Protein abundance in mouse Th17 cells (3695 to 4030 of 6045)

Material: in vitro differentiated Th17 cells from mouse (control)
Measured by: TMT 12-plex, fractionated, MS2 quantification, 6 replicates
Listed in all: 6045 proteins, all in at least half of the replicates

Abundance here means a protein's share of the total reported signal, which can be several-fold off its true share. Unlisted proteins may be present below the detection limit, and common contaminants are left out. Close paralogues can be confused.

3695. Cisd1 – CDGSH iron-sulfur domain-containing protein 1 [Q91WS0]: 64 ppm
3696. Tnpo3 – Transportin-3 [Q6P2B1]: 64 ppm
3697. Ndufb11 – NADH dehydrogenase [ubiquinone] 1 beta subcomplex subunit 11, mitochondrial [O09111]: 63 ppm
3698. Arfgef3 – Brefeldin A-inhibited guanine nucleotide-exchange protein 3 [Q3UGY8]: 63 ppm
3699. Zhx1 – Zinc fingers and homeoboxes protein 1 [P70121]: 63 ppm
3700. Shprh – E3 ubiquitin-protein ligase SHPRH [Q7TPQ3]: 63 ppm
3701. Agpat4 – 1-acyl-sn-glycerol-3-phosphate acyltransferase delta [Q8K4X7]: 63 ppm
3702. Dpm1 – Dolichol-phosphate mannosyltransferase subunit 1 [O70152]: 63 ppm
3703. Parl – Presenilin-associated rhomboid-like protein, mitochondrial [Q5XJY4]: 63 ppm
3704. Trp53rka – non-specific serine/threonine protein kinase [Q5U452]: 63 ppm
3705. Slc29a1 – Equilibrative nucleoside transporter 1 [Q9JIM1]: 63 ppm
3706. Ctps2 – CTP synthase 2 [P70303]: 63 ppm
3707. Taf2 – Transcription initiation factor TFIID subunit 2 [Q8C176]: 63 ppm
3708. Mtg1 – Mitochondrial ribosome-associated GTPase 1 [Q8R2R6]: 63 ppm
3709. Hsd17b11 – Estradiol 17-beta-dehydrogenase 11 [Q9EQ06]: 63 ppm
3710. Copz1 – Coatomer subunit zeta-1 [P61924]: 63 ppm
3711. Ercc2 – General transcription and DNA repair factor IIH helicase subunit XPD [O08811]: 63 ppm
3712. Diaph2 – Protein diaphanous homolog 2 [O70566]: 63 ppm
3713. Dync1li2 – Cytoplasmic dynein 1 light intermediate chain 2 [Q6PDL0]: 63 ppm
3714. Casc3 – Protein CASC3 [Q8K3W3]: 63 ppm
3715. Polr2h – DNA-directed RNA polymerases I, II, and III subunit RPABC3 [Q923G2]: 63 ppm
3716. Ndufaf7 – Protein arginine methyltransferase NDUFAF7, mitochondrial [Q9CWG8]: 63 ppm
3717. Fkbp1a – Peptidyl-prolyl cis-trans isomerase FKBP1A [P26883]: 63 ppm
3718. Rps6kb1 – Ribosomal protein S6 kinase beta-1 [Q8BSK8]: 63 ppm
3719. Gbp10 – Guanylate-binding protein 10 [Q000W5]: 63 ppm
3720. Bnip3 – BCL2/adenovirus E1B 19 kDa protein-interacting protein 3 [O55003]: 62 ppm
3721. Asxl2 – Putative Polycomb group protein ASXL2 [Q8BZ32]: 62 ppm
3722. Hdhd2 – Haloacid dehalogenase-like hydrolase domain-containing protein 2 [Q3UGR5]: 62 ppm
3723. Cdk13 – Cyclin-dependent kinase 13 [Q69ZA1]: 62 ppm
3724. Gclm – Glutamate--cysteine ligase regulatory subunit [O09172]: 62 ppm
3725. Cog1 – Conserved oligomeric Golgi complex subunit 1 [Q9Z160]: 62 ppm
3726. Neu1 – Sialidase-1 [O35657]: 62 ppm
3727. Tvp23b – Golgi apparatus membrane protein TVP23 homolog B [Q9D8T4]: 62 ppm
3728. Csad – Cysteine sulfinic acid decarboxylase [A0A2R8VHX0]: 62 ppm
3729. Apoo – MICOS complex subunit Mic26 [Q9DCZ4]: 62 ppm
3730. Wdr37 – WD repeat-containing protein 37 [Q8CBE3]: 62 ppm
3731. Gpx1 – Glutathione peroxidase 1 [P11352]: 62 ppm
3732. Actr8 – Actin-related protein 8 [Q8R2S9]: 62 ppm
3733. Lrch4 – Leucine-rich repeat and calponin homology domain-containing protein 4 [Q921G6]: 62 ppm
3734. Cnpy4 – Protein canopy homolog 4 [Q8BQ47]: 62 ppm
3735. Klhl7 – Kelch-like protein 7 [Q8BUL5]: 62 ppm
3736. Alg2 – Alpha-1,3/1,6-mannosyltransferase ALG2 [Q9DBE8]: 62 ppm
3737. Pcbd2 – Pterin-4-alpha-carbinolamine dehydratase 2 [Q9CZL5]: 62 ppm
3738. Brox – BRO1 domain-containing protein BROX [Q8K2Q7]: 62 ppm
3739. Slc37a4 – Solute carrier family 37 (glucose-6-phosphate transporter), member 4 [A0A1L1SUI3]: 62 ppm
3740. Lrp10 – Low-density lipoprotein receptor-related protein 10 [Q7TQH7]: 62 ppm
3741. Osgepl1 – tRNA N6-adenosine threonylcarbamoyltransferase, mitochondrial [Q6PEB4]: 62 ppm
3742. Sptlc2 – Serine palmitoyltransferase 2 [P97363]: 62 ppm
3743. Env – MLV-related proviral Env polyprotein [P10404]: 62 ppm
3744. Hspa2 – Heat shock-related 70 kDa protein 2 [P17156]: 62 ppm
3745. Gpatch4 – G patch domain-containing protein 4 [Q3TFK5]: 62 ppm
3746. Ube2j1 – Ubiquitin-conjugating enzyme E2 J1 [Q9JJZ4]: 62 ppm
3747. Ccz1 – Vacuolar fusion protein CCZ1 homolog [Q8C1Y8]: 62 ppm
3748. Slc35f6 – Solute carrier family 35 member F6 [Q8VE96]: 62 ppm
3749. Cstb – Cystatin-B [Q62426]: 62 ppm
3750. Rexo2 – Oligoribonuclease, mitochondrial [Q9D8S4]: 62 ppm
3751. Rtn4 – Reticulon-4 [Q99P72]: 62 ppm
3752. Vps29 – Vacuolar protein sorting-associated protein 29 [Q9QZ88]: 62 ppm
3753. Sel1l – Protein sel-1 homolog 1 [Q9Z2G6]: 62 ppm
3754. Ing1 – Inhibitor of growth protein 1 [Q9QXV3]: 62 ppm
3755. Pank2 – Pantothenate kinase 2, mitochondrial [Q7M753]: 61 ppm
3756. Exosc5 – Exosome complex component RRP46 [Q9CRA8]: 61 ppm
3757. Kif13b – Kinesin family member 13B [E9Q4K7]: 61 ppm
3758. Zw10 – Centromere/kinetochore protein zw10 homolog [O54692]: 61 ppm
3759. Pisd – Phosphatidylserine decarboxylase proenzyme, mitochondrial [Q8BSF4]: 61 ppm
3760. Acot13 – Acyl-coenzyme A thioesterase 13 [Q9CQR4]: 61 ppm
3761. Gpr171 – G-protein coupled receptor 171 [Q8BG55]: 61 ppm
3762. Crkl – Crk-like protein [P47941]: 61 ppm
3763. Dctn6 – Dynactin subunit 6 [Q9WUB4]: 61 ppm
3764. Kras – GTPase KRas [P32883]: 61 ppm
3765. Ttf1 – Transcription termination factor 1 [Q62187]: 61 ppm
3766. Aven – Apoptosis, caspase activation inhibitor, isoform CRA_c [A2AGL5]: 61 ppm
3767. Fhip2a – FHF complex subunit HOOK interacting protein 2A [Q8CDM8]: 61 ppm
3768. Iah1 – Isoamyl acetate-hydrolyzing esterase 1 homolog [A0A1Y7VKA0]: 61 ppm
3769. Ndufb4 – NADH dehydrogenase [ubiquinone] 1 beta subcomplex subunit 4 [Q9CQC7]: 61 ppm
3770. Rab14 – Ras-related protein Rab-14 [Q91V41]: 61 ppm
3771. Commd7 – COMM domain-containing protein 7 [Q8BG94]: 61 ppm
3772. Adck1 – AarF domain-containing protein kinase 1 [Q9D0L4]: 61 ppm
3773. Cyp4v2 – Cytochrome P450 4V2 [Q9DBW0]: 61 ppm
3774. Eipr1 – EARP and GARP complex-interacting protein 1 [Q8K0G5]: 61 ppm
3775. Pdf – Peptide deformylase, mitochondrial [S4R2K0]: 61 ppm
3776. Maml2 – Mastermind-like transcriptional coactivator 2 [F6U238]: 61 ppm
3777. Alg5 – Dolichyl-phosphate beta-glucosyltransferase [Q9DB25]: 61 ppm
3778. Pip5k1a – Phosphatidylinositol 4-phosphate 5-kinase type-1 alpha [P70182]: 61 ppm
3779. Taco1 – Translational activator of cytochrome c oxidase 1 [Q8K0Z7]: 61 ppm
3780. Galnt3 – Polypeptide N-acetylgalactosaminyltransferase 3 [P70419]: 61 ppm
3781. Phyh – Phytanoyl-CoA dioxygenase, peroxisomal [O35386]: 61 ppm
3782. Hdgfl3 – Hepatoma-derived growth factor-related protein 3 [Q9JMG7]: 61 ppm
3783. Vps11 – Vacuolar protein sorting-associated protein 11 homolog [Q91W86]: 61 ppm
3784. Nfyc – Nuclear transcription factor Y subunit gamma [P70353]: 61 ppm
3785. Sfn – 14-3-3 protein sigma [O70456]: 61 ppm
3786. Tyk2 – Non-receptor tyrosine-protein kinase TYK2 [Q9R117]: 61 ppm
3787. Cd5 – T-cell surface glycoprotein CD5 [P13379]: 61 ppm
3788. Eme1 – Structure-specific endonuclease subunit EME1 [Q8BJW7]: 61 ppm
3789. Ormdl3 – ORM1-like protein 3 [Q9CPZ6]: 61 ppm
3790. R3hcc1 – R3H and coiled-coil domain-containing protein 1 [Q8BSI6]: 61 ppm
3791. Sumf2 – Inactive C-alpha-formylglycine-generating enzyme 2 [Q8BPG6]: 61 ppm
3792. Spout1 – 28S rRNA (uridine-N(3))-methyltransferase [Q3UHX9]: 60 ppm
3793. Skap2 – Src kinase-associated phosphoprotein 2 [Q3UND0]: 60 ppm
3794. Tsr2 – Pre-rRNA-processing protein TSR2 homolog [H7BWY8]: 60 ppm
3795. Ublcp1 – Ubiquitin-like domain-containing CTD phosphatase 1 [Q8BGR9]: 60 ppm
3796. Serhl – Serine hydrolase-like protein [Q9EPB5]: 60 ppm
3797. Ddx50 – ATP-dependent RNA helicase DDX50 [Q99MJ9]: 60 ppm
3798. Parp2 – Poly [ADP-ribose] polymerase 2 [O88554]: 60 ppm
3799. Phc2 – Polyhomeotic-like protein 2 [Q9QWH1]: 60 ppm
3800. Lypla1 – Acyl-protein thioesterase 1 [P97823]: 60 ppm
3801. Ap1s1 – AP-1 complex subunit sigma-1A [P61967]: 60 ppm
3802. Gabarapl2 – Gamma-aminobutyric acid receptor-associated protein-like 2 [P60521]: 60 ppm
3803. Slc27a4 – Long-chain fatty acid transport protein 4 [Q91VE0]: 60 ppm
3804. Ndst1 – Bifunctional heparan sulfate N-deacetylase/N-sulfotransferase 1 [Q3UHN9]: 60 ppm
3805. Ntan1 – Protein N-terminal asparagine amidohydrolase [Q64311]: 60 ppm
3806. Borcs6 – BLOC-1-related complex subunit 6 [Q9D6W8]: 60 ppm
3807. Coq4 – Ubiquinone biosynthesis protein COQ4 homolog, mitochondrial [Q8BGB8]: 60 ppm
3808. Sgpp1 – Sphingosine-1-phosphate phosphatase 1 [Q9JI99]: 60 ppm
3809. B4galt7 – Beta-1,4-galactosyltransferase 7 [Q8R087]: 60 ppm
3810. Foxred1 – FAD-dependent oxidoreductase domain-containing protein 1 [Q3TQB2]: 60 ppm
3811. Slamf1 – Signaling lymphocytic activation molecule [Q9QUM4]: 60 ppm
3812. Nop53 – Ribosome biogenesis protein NOP53 [Q8BK35]: 60 ppm
3813. Pgrmc2 – Membrane-associated progesterone receptor component 2 [Q80UU9]: 60 ppm
3814. Tnks1bp1 – 182 kDa tankyrase-1-binding protein [P58871]: 60 ppm
3815. Timeless – Protein timeless homolog [Q9R1X4]: 60 ppm
3816. Sorbs1 – Sorbin and SH3 domain-containing protein 1 [Q62417]: 60 ppm
3817. Ssr4 – Translocon-associated protein subunit delta [Q62186]: 60 ppm
3818. Rabif – Guanine nucleotide exchange factor MSS4 [Q91X96]: 60 ppm
3819. Srp9 – Signal recognition particle 9 kDa protein [P49962]: 60 ppm
3820. Cnpy3 – Protein canopy homolog 3 [Q9DAU1]: 60 ppm
3821. F8a1 – 40-kDa huntingtin-associated protein [Q00558]: 60 ppm
3822. Wdr74 – WD repeat-containing protein 74 [Q8VCG3]: 60 ppm
3823. Rnf113a2 – Ring finger protein 113A2 [Q14B01]: 60 ppm
3824. Brd8 – Bromodomain-containing protein 8 [Q8R3B7]: 59 ppm
3825. Spin1 – Spindlin-1 [Q61142]: 59 ppm
3826. Zzz3 – ZZ-type zinc finger-containing protein 3 [Q6KAQ7]: 59 ppm
3827. Znf574 – Zinc finger protein 574 [Q8BY46]: 59 ppm
3828. Fam133b – Protein FAM133B [Q9CVI2]: 59 ppm
3829. Wiz – Protein Wiz [F6ZBR8]: 59 ppm
3830. Spryd4 – SPRY domain-containing protein 4 [Q91WK1]: 59 ppm
3831. Ifitm2 – Interferon-induced transmembrane protein 2 [Q99J93]: 59 ppm
3832. 9930111J21Rik2 – RIKEN cDNA 9930111J21 gene 2 [Q5SVP2]: 59 ppm
3833. Med30 – Mediator of RNA polymerase II transcription subunit 30 [Q9CQI9]: 59 ppm
3834. Tpst2 – Protein-tyrosine sulfotransferase 2 [O88856]: 59 ppm
3835. Ube2a – Ubiquitin-conjugating enzyme E2 A [Q9Z255]: 59 ppm
3836. Dgcr8 – Microprocessor complex subunit DGCR8 [Q9EQM6]: 59 ppm
3837. Ndufb6 – NADH dehydrogenase [ubiquinone] 1 beta subcomplex subunit 6 [Q3UIU2]: 59 ppm
3838. Zfp947 – Predicted gene, EG210853 [Q8BIQ6]: 59 ppm
3839. Cnpy2 – Protein canopy homolog 2 [Q9QXT0]: 59 ppm
3840. Nefh – Neurofilament heavy polypeptide [P19246]: 59 ppm
3841. Maz – Myc-associated zinc finger protein [A0A0U1RNL9]: 59 ppm
3842. Tceanc2 – Transcription elongation factor A N-terminal and central domain-containing protein 2 [Q8R2M0]: 59 ppm
3843. Cfap36 – Cilia- and flagella-associated protein 36 [Q8C6E0]: 59 ppm
3844. Zfp36l2 – mRNA decay activator protein ZFP36L2 [P23949]: 59 ppm
3845. Gpm6b – Neuronal membrane glycoprotein M6-b [P35803]: 59 ppm
3846. Polr2g – DNA-directed RNA polymerase II subunit RPB7 [P62488]: 58 ppm
3847. Gps2 – G protein pathway suppressor 2 [Q921N8]: 58 ppm
3848. Gorasp1 – Golgi reassembly-stacking protein 1 [Q91X51]: 58 ppm
3849. Bap1 – Ubiquitin carboxyl-terminal hydrolase BAP1 [Q99PU7]: 58 ppm
3850. Med10 – Mediator of RNA polymerase II transcription subunit 10 [Q9CXU0]: 58 ppm
3851. Sash3 – SAM and SH3 domain-containing protein 3 [Q8K352]: 58 ppm
3852. Gm43738 – Uncharacterized protein [A0A0G2JEA5]: 58 ppm
3853. Ate1 – Arginyl-tRNA--protein transferase 1 [Q9Z2A5]: 58 ppm
3854. Naa38 – N-alpha-acetyltransferase 38, NatC auxiliary subunit [Q9D2U5]: 58 ppm
3855. Kyat1 – Kynurenine--oxoglutarate transaminase 1 [Q8BTY1]: 58 ppm
3856. 1110038F14Rik – UPF0488 protein C8orf33 homolog [Q3U6N9]: 58 ppm
3857. Snrpd3 – Small nuclear ribonucleoprotein Sm D3 [P62320]: 58 ppm
3858. Cnot8 – CCR4-NOT transcription complex subunit 8 [Q9D8X5]: 58 ppm
3859. Polk – DNA polymerase kappa [Q9QUG2]: 58 ppm
3860. Wrn – Bifunctional 3'-5' exonuclease/ATP-dependent helicase WRN [O09053]: 58 ppm
3861. Znf451 – E3 SUMO-protein ligase ZNF451 [Q8C0P7]: 58 ppm
3862. Cdc123 – Translation initiation factor eIF2 assembly protein [Q8CII2]: 58 ppm
3863. Abhd10 – Palmitoyl-protein thioesterase ABHD10, mitochondrial [Q6PE15]: 58 ppm
3864. Hexa – Beta-hexosaminidase subunit alpha [P29416]: 58 ppm
3865. Slc7a1 – High affinity cationic amino acid transporter 1 [Q09143]: 58 ppm
3866. Crebbp – Histone lysine acetyltransferase CREBBP [P45481]: 58 ppm
3867. Sema4f – Semaphorin-4F [Q9Z123]: 58 ppm
3868. Lpin1 – Phosphatidate phosphatase LPIN1 [Q91ZP3]: 58 ppm
3869. Man1a2 – Mannosyl-oligosaccharide 1,2-alpha-mannosidase IB [P39098]: 58 ppm
3870. Psmf1 – Proteasome inhibitor PI31 subunit [Q8BHL8]: 58 ppm
3871. Dennd4a – DENN/MADD domain-containing 4A [E9Q8V6]: 58 ppm
3872. Pecam1 – Platelet endothelial cell adhesion molecule [Q08481]: 58 ppm
3873. Eps8 – Epidermal growth factor receptor kinase substrate 8 [Q08509]: 58 ppm
3874. Sec13 – Protein SEC13 homolog [Q9D1M0]: 58 ppm
3875. Arl8a – ADP-ribosylation factor-like protein 8A [Q8VEH3]: 58 ppm
3876. Limk2 – LIM domain kinase 2 [O54785]: 58 ppm
3877. Ddx28 – Probable ATP-dependent RNA helicase DDX28 [Q9CWT6]: 58 ppm
3878. Sc5d – Lathosterol oxidase [O88822]: 58 ppm
3879. Poc5 – Centrosomal protein POC5 [Q9DBS8]: 58 ppm
3880. Mtf2 – Metal-response element-binding transcription factor 2 [Q02395]: 57 ppm
3881. Rhot2 – Mitochondrial Rho GTPase 2 [Q8JZN7]: 57 ppm
3882. Atg9a – Autophagy-related protein 9 [A0A087WP33]: 57 ppm
3883. Gltp – Glycolipid transfer protein [Q9JL62]: 57 ppm
3884. Mlkl – Mixed lineage kinase domain-like protein [Q9D2Y4]: 57 ppm
3885. Abr – Active breakpoint cluster region-related protein [Q5SSL4]: 57 ppm
3886. Pnpo – Pyridoxine-5'-phosphate oxidase [Q91XF0]: 57 ppm
3887. Pdp2 – [Pyruvate dehydrogenase [acetyl-transferring]]-phosphatase 2, mitochondrial [Q504M2]: 57 ppm
3888. Rhob – Rho-related GTP-binding protein RhoB [P62746]: 57 ppm
3889. Birc2 – Baculoviral IAP repeat-containing protein 2 [Q62210]: 57 ppm
3890. Klf13 – Krueppel-like factor 13 [Q9JJZ6]: 57 ppm
3891. Tex30 – Testis-expressed protein 30 [Q3TUU5]: 57 ppm
3892. Creld2 – Protein disulfide isomerase Creld2 [Q9CYA0]: 57 ppm
3893. Derpc – Decreased expression in renal and prostate cancer protein [P0CG14]: 57 ppm
3894. Zcchc17 – Zinc finger CCHC domain-containing protein 17 [Q9ESX4]: 57 ppm
3895. Bnip3l – BCL2/adenovirus E1B 19 kDa protein-interacting protein 3-like [Q9Z2F7]: 57 ppm
3896. Rmdn3 – Regulator of microtubule dynamics protein 3 [Q3UJU9]: 57 ppm
3897. Eml3 – Echinoderm microtubule-associated protein-like 3 [Q8VC03]: 57 ppm
3898. Znf319 – Zinc finger protein 319 [Q9ERR8]: 57 ppm
3899. Traf1 – TNF receptor-associated factor 1 [P39428]: 57 ppm
3900. Sipa1l3 – Signal-induced proliferation-associated 1-like protein 3 [G3X9J0]: 57 ppm
3901. Wdr89 – WD repeat-containing protein 89 [Q9D0R9]: 57 ppm
3902. Ctss – Cathepsin S [O70370]: 57 ppm
3903. Card19 – Caspase recruitment domain-containing protein 19 [Q9D1I2]: 57 ppm
3904. Mark3 – MAP/microtubule affinity-regulating kinase 3 [Q03141]: 57 ppm
3905. Cox7a2 – Cytochrome c oxidase subunit 7A2, mitochondrial [P48771]: 57 ppm
3906. Aff3 – AF4/FMR2 family member 3 [P51827]: 57 ppm
3907. Nus1 – Dehydrodolichyl diphosphate synthase complex subunit Nus1 [Q99LJ8]: 57 ppm
3908. Dgcr6 – Protein DGCR6 [O35347]: 57 ppm
3909. Espl1 – Separin [P60330]: 57 ppm
3910. Dcaf8 – DDB1- and CUL4-associated factor 8 [Q8N7N5]: 57 ppm
3911. Gm2382 – 5-formyltetrahydrofolate cyclo-ligase [L7N466]: 57 ppm
3912. Plgrkt – Plasminogen receptor (KT) [Q9D3P8]: 57 ppm
3913. Tst – Thiosulfate sulfurtransferase [P52196]: 57 ppm
3914. Atg3 – Ubiquitin-like-conjugating enzyme ATG3 [Q9CPX6]: 57 ppm
3915. Dnajc14 – DnaJ homolog subfamily C member 14 [Q921R4]: 57 ppm
3916. Tomm22 – Mitochondrial import receptor subunit TOM22 homolog [Q9CPQ3]: 57 ppm
3917. Matk – Megakaryocyte-associated tyrosine-protein kinase [P41242]: 57 ppm
3918. Gramd1b – Protein Aster-B [Q80TI0]: 57 ppm
3919. Ap3m1 – AP-3 complex subunit mu-1 [Q9JKC8]: 56 ppm
3920. Timm10 – Mitochondrial import inner membrane translocase subunit Tim10 [P62073]: 56 ppm
3921. Haus1 – HAUS augmin-like complex subunit 1 [Q8BHX1]: 56 ppm
3922. Cd101 – Immunoglobulin superfamily member 2 [A0A0B4J1L8]: 56 ppm
3923. Ssh2 – Protein phosphatase Slingshot homolog 2 [Q5SW75]: 56 ppm
3924. Timm21 – Mitochondrial import inner membrane translocase subunit Tim21 [Q8CCM6]: 56 ppm
3925. Gpaa1 – GPI-anchor transamidase component GPAA1 [Q9WTK3]: 56 ppm
3926. Dcp1a – mRNA-decapping enzyme 1A [Q91YD3]: 56 ppm
3927. Ccdc91 – Coiled-coil domain-containing protein 91 [Q9D8L5]: 56 ppm
3928. Gtf2h3 – General transcription factor IIH subunit 3 [Q8VD76]: 56 ppm
3929. Ndufaf5 – Arginine-hydroxylase NDUFAF5, mitochondrial [A2APY7]: 56 ppm
3930. Apmap – Adipocyte plasma membrane-associated protein [Q9D7N9]: 56 ppm
3931. Snrpc – U1 small nuclear ribonucleoprotein C [Q62241]: 56 ppm
3932. Mafk – Transcription factor MafK [Q61827]: 56 ppm
3933. Mob2 – MOB kinase activator 2 [A0A1B0GR18]: 56 ppm
3934. Zwint – Outer kinetochore KNL1 complex subunit ZWINT [Q9CQU5]: 56 ppm
3935. Psmb6 – Proteasome subunit beta type-6 [Q60692]: 56 ppm
3936. Pik3r2 – Phosphatidylinositol 3-kinase regulatory subunit beta [O08908]: 56 ppm
3937. Ilk – Scaffold protein ILK [O55222]: 56 ppm
3938. Nfkbib – NF-kappa-B inhibitor beta [Q60778]: 56 ppm
3939. Ctsc – Dipeptidyl peptidase 1 [P97821]: 56 ppm
3940. Recql4 – ATP-dependent DNA helicase Q4 [Q75NR7]: 56 ppm
3941. Icam1 – Intercellular adhesion molecule 1 [P13597]: 56 ppm
3942. Dock9 – Dedicator of cytokinesis protein 9 [Q8BIK4]: 56 ppm
3943. Ssr1 – Translocon-associated protein subunit alpha [Q9CY50]: 56 ppm
3944. Jpt1 – Jupiter microtubule associated homolog 1 [P97825]: 56 ppm
3945. Tti1 – TELO2-interacting protein 1 homolog [Q91V83]: 55 ppm
3946. Aftph – Aftiphilin [Q80WT5]: 55 ppm
3947. Rgs19 – Regulator of G-protein signaling 19 [Q9CX84]: 55 ppm
3948. Ube2l3 – Ubiquitin-conjugating enzyme E2 L3 [P68037]: 55 ppm
3949. Tyms – Thymidylate synthase [P07607]: 55 ppm
3950. Mapk3 – Mitogen-activated protein kinase 3 [Q63844]: 55 ppm
3951. Dhcr24 – Delta(24)-sterol reductase [Q8VCH6]: 55 ppm
3952. Elp2 – Elongator complex protein 2 [Q91WG4]: 55 ppm
3953. Bltp1 – Bridge-like lipid transfer protein family member 1 [A2AAE1]: 55 ppm
3954. Ticrr – Treslin [Q8BQ33]: 55 ppm
3955. Nsun4 – 5-cytosine rRNA methyltransferase NSUN4 [Q9CZ57]: 55 ppm
3956. Cfap418 – Cilia- and flagella-associated protein 418 [Q3UJP5]: 55 ppm
3957. Taf1c – TATA box-binding protein-associated factor RNA polymerase I subunit C [Q6PDZ2]: 55 ppm
3958. Gimap6 – GTPase IMAP family member 6 [Q8K349]: 55 ppm
3959. Ddah2 – Putative hydrolase DDAH2 [Q99LD8]: 55 ppm
3960. Dctn3 – Dynactin subunit 3 [Q9Z0Y1]: 55 ppm
3961. Bpgm – Bisphosphoglycerate mutase [P15327]: 55 ppm
3962. Ccdc137 – Coiled-coil domain-containing protein 137 [Q8R0K4]: 55 ppm
3963. Sox5 – Transcription factor SOX-5 [P35710]: 55 ppm
3964. Foxp4 – Forkhead box protein P4 [Q9DBY0]: 55 ppm
3965. Rpusd2 – Pseudouridylate synthase RPUSD2 [Q149F1]: 55 ppm
3966. Ciapin1 – Anamorsin [F8WIK0]: 55 ppm
3967. Dyrk1a – Dual specificity tyrosine-phosphorylation-regulated kinase 1A [Q61214]: 55 ppm
3968. Adcy7 – Adenylate cyclase type 7 [P51829]: 55 ppm
3969. Gm5483 – MCG130182, isoform CRA_a [B2RV77]: 55 ppm
3970. Mettl16 – U6 small nuclear RNA (adenine-(43)-N(6))-methyltransferase [Q5SW15]: 55 ppm
3971. Mmab – Corrinoid adenosyltransferase MMAB [Q9D273]: 55 ppm
3972. Gpnmb – Transmembrane glycoprotein NMB [Q99P91]: 55 ppm
3973. Loh12cr1 – BLOC-1-related complex subunit 5 [E9Q2W8]: 55 ppm
3974. Poglut2 – Protein O-glucosyltransferase 2 [Q9JHP7]: 55 ppm
3975. Pacsin1 – Protein kinase C and casein kinase substrate in neurons protein 1 [Q61644]: 55 ppm
3976. Ubash3b – Ubiquitin-associated and SH3 domain-containing protein B [Q8BGG7]: 55 ppm
3977. Prkch – Protein kinase C eta type [P23298]: 55 ppm
3978. Ranbp10 – Ran-binding protein 10 [Q6VN19]: 55 ppm
3979. Gne – Bifunctional UDP-N-acetylglucosamine 2-epimerase/N-acetylmannosamine kinase [Q91WG8]: 55 ppm
3980. Rmc1 – Regulator of MON1-CCZ1 complex [Q8VC42]: 55 ppm
3981. Zdhhc6 – Palmitoyltransferase ZDHHC6 [Q9CPV7]: 54 ppm
3982. Serf2 – Small EDRK-rich factor 2 [P84102]: 54 ppm
3983. Cdc27 – Cell division cycle protein 27 homolog [A2A6Q5]: 54 ppm
3984. Dpcd – Protein DPCD [Q8BPA8]: 54 ppm
3985. Cdipt – CDP-diacylglycerol--inositol 3-phosphatidyltransferase [A0A0U1RP13]: 54 ppm
3986. St3gal1 – CMP-N-acetylneuraminate-beta-galactosamide-alpha-2,3-sialyltransferase 1 [P54751]: 54 ppm
3987. Tada1 – Transcriptional adapter 1 [Q99LM9]: 54 ppm
3988. Pdcd2 – Programmed cell death protein 2 [P46718]: 54 ppm
3989. Gnai3 – Guanine nucleotide-binding protein G(i) subunit alpha-3 [Q9DC51]: 54 ppm
3990. Dhx34 – Probable ATP-dependent RNA helicase DHX34 [Q9DBV3]: 54 ppm
3991. Rnf181 – E3 ubiquitin-protein ligase RNF181 [Q9CY62]: 54 ppm
3992. Smap2 – Stromal membrane-associated protein 2 [Q7TN29]: 54 ppm
3993. Rnasel – 2-5A-dependent ribonuclease [Q05921]: 54 ppm
3994. Nt5c3a – Cytosolic 5'-nucleotidase 3A [Q9D020]: 54 ppm
3995. Mcts1 – Malignant T-cell-amplified sequence 1 [Q9DB27]: 54 ppm
3996. Colgalt1 – Procollagen galactosyltransferase 1 [Q8K297]: 54 ppm
3997. Cfap20 – Cilia- and flagella-associated protein 20 [Q8BTU1]: 54 ppm
3998. Luzp1 – Leucine zipper protein 1 [Q8R4U7]: 54 ppm
3999. Mms22l – Protein MMS22-like [G8JL47]: 54 ppm
4000. Zfp444 – Zinc finger protein 444 [Q3TDV8]: 54 ppm
4001. St8sia1 – Alpha-N-acetylneuraminide alpha-2,8-sialyltransferase [Q64687]: 54 ppm
4002. Klhdc4 – Kelch domain containing 4, isoform CRA_a [G3X961]: 54 ppm
4003. Slc9a8 – Sodium/hydrogen exchanger 8 [Q8R4D1]: 54 ppm
4004. Pitpnm1 – Membrane-associated phosphatidylinositol transfer protein 1 [O35954]: 54 ppm
4005. B4gat1 – Beta-1,4-glucuronyltransferase 1 [Q8BWP8]: 54 ppm
4006. Casp6 – Caspase-6 [O08738]: 54 ppm
4007. Ptpn9 – Tyrosine-protein phosphatase non-receptor type 9 [O35239]: 54 ppm
4008. Vamp8 – Vesicle-associated membrane protein 8 [A0A0R4J0R1]: 54 ppm
4009. Ets1 – Protein C-ets-1 [P27577]: 54 ppm
4010. Brat1 – Integrator complex assembly factor BRAT1 [Q8C3R1]: 54 ppm
4011. Smg8 – Nonsense-mediated mRNA decay factor SMG8 [Q8VE18]: 54 ppm
4012. Pgs1 – CDP-diacylglycerol--glycerol-3-phosphate 3-phosphatidyltransferase, mitochondrial [Q8BHF7]: 54 ppm
4013. Ino80b – INO80 complex subunit B [Q99PT3]: 54 ppm
4014. Sccpdh – Saccharopine dehydrogenase-like oxidoreductase [Q8R127]: 54 ppm
4015. Pias4 – E3 SUMO-protein ligase PIAS4 [Q9JM05]: 53 ppm
4016. Mapk8ip3 – C-Jun-amino-terminal kinase-interacting protein 3 [Q9ESN9]: 53 ppm
4017. Sp3 – Transcription factor Sp3 [O70494]: 53 ppm
4018. Cenph – Centromere protein H [Q9QYM8]: 53 ppm
4019. Rpp40 – Ribonuclease P protein subunit p40 [Q8R1F9]: 53 ppm
4020. Pdxk – Pyridoxal kinase [Q8K183]: 53 ppm
4021. Ldb1 – LIM domain-binding protein 1 [P70662]: 53 ppm
4022. Impa2 – Inositol monophosphatase 2 [Q91UZ5]: 53 ppm
4023. Rab21 – Ras-related protein Rab-21 [P35282]: 53 ppm
4024. Trappc14 – Trafficking protein particle complex subunit 14 [Q3UTZ3]: 53 ppm
4025. Rps21 – Small ribosomal subunit protein eS21 [Q9CQR2]: 53 ppm
4026. 4930453N24Rik – Uncharacterized protein C3orf38 homolog [Q3TTL0]: 53 ppm
4027. Fbxo45 – F-box/SPRY domain-containing protein 1 [Q8K3B1]: 53 ppm
4028. Arid3a – AT-rich interactive domain-containing protein 3A [Q62431]: 53 ppm
4029. Rap1b – Ras-related protein Rap-1b [Q99JI6]: 53 ppm
4030. Pycr3 – Pyrroline-5-carboxylate reductase 3 [Q9DCC4]: 53 ppm